# DKC1 – PUA domain-containing protein in Cavia porcellus

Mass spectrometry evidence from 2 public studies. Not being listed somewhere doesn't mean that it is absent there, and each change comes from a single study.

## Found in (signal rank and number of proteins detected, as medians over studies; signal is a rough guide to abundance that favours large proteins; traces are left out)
retina — no. 1200 of 6600 (1 study)
choroid — no. 1600 of 6700 (1 study)
sclera — no. 1800 of 6100 (1 study)

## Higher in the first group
left ventricle free wall of guinea pig hearts | aortic constriction plus isoproterenol heart failure vs sham control | 1.5-fold (n=4)

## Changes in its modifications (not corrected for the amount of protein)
S504 phosphorylation (XP_005000079.1): left ventricle free wall of guinea pig hearts | aortic constriction plus isoproterenol heart failure vs sham control | 1.5-fold lower (n=4)